# Rdh16f2, Cis-retinol/3alpha hydroxysterol short-chain dehydrogenase-like protein, Mus musculus [Q8K3M1]

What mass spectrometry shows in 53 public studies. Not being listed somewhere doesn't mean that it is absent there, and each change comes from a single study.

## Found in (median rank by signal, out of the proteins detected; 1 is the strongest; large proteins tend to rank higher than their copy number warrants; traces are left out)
• kidney: #1100 of 5900 (9 studies, middle half 880 to 2600)
• hepatocytes: #1300 of 7100 (2 studies, 740 to 1900)
• kidney tubules: #1600 of 6100 (2 studies, 1500 to 1800)
• liver: #1600 of 5100 (38 studies, middle half 1100 to 2100)
• kidney glomerulus: #2200 of 8800 (1 study)
• glomerulus: #2400 of 4200 (1 study)
• brain: #5600 of 11000 (1 study)

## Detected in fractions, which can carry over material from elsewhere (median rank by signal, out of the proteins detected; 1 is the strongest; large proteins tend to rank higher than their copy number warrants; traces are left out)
• kidney tubular epithelial cells, mitochondria: #330 of 1400 (1 study)
• primary hepatocytes, insoluble fraction: #540 of 2200 (1 study)
• liver, nuclear extract: #1400 of 6500 (1 study)

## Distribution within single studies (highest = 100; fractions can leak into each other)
• liver 100, kidney 37, brain 18

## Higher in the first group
• kidney of C57BL/6J mice; 4 weeks vs 1 week of age: 3.9x (n=10)
• kidney of adult mice; high-fat diet vs standard diet, in wild-type mice: 2.5x (n=4)
• liver of C57BL/6J mice; 4 weeks vs 1 week of age: 2.6x (n=10)

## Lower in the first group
• kidney of mice with hepatocyte-specific Uox deletion and control mice; liver-specific Uox knockout vs control: 2.3x (n=6)
• livers of adult female mice after 24 h fasting; hepatocyte Tsc1 knockout with RagA GTP vs wild type: 2x (n=4)
• liver of adult mice; ACE2 knockout vs wild type: 1.3x (n=4)

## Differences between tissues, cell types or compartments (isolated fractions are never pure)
• Mus musculus; kidney vs brain: 2x higher (n=2)
• Mus musculus nuclear extract; kidney vs liver, ZT4: 1.7x lower (n=3)
• Mus musculus nuclear extract; kidney vs liver, ZT7: 4x lower (n=3)
• hepatocytes sorted by CD73 and E-cadherin from mouse liver; lobule layer 8 vs lobule layer 1: 4.9x higher (n=5)
• Mus musculus; liver vs brain: 5.4x higher (n=2)
• Mus musculus membranes; lung vs liver: quantified only in Liver untreated (n=3)
• Mus musculus nuclear extract; lung vs liver, ZT10: quantified only in Liver ZT10 (n=3)